== Rattus norvegicus Tppp2, Tubulin polymerization-promoting protein family member 2 ==

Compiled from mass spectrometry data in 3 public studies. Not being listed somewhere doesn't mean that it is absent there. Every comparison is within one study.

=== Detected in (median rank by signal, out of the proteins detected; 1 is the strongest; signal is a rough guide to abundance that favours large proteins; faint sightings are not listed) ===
spermatids: #810 of 4200 (1 study)
spermatocytes: #1100 of 4300 (1 study)
testis: #1400 of 4400 (2 studies, 950 to 1800)
Sertoli cells: #2900 of 4400 (1 study)

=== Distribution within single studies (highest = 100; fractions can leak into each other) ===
testis 100

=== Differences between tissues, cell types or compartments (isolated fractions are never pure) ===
testis vs kidney — Rattus norvegicus — quantified only in testis (n=4)